Title: GTF2H1 (General transcription factor IIH subunit 1) in Chlorocebus sabaeus

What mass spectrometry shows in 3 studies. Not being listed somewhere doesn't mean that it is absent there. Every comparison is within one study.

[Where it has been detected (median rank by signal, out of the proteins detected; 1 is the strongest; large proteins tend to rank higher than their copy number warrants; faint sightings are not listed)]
Vero E6 cells — #2900 of 5100 (2 studies, 1600 to 4200)
Vero E6 cells (Chlorocebus sabaeus with Severe acute respiratory syndrome coronavirus 2) — #3100 of 5200 (2 studies, 2200 to 4100)
COS-7 cells — #5200 of 7900 (1 study)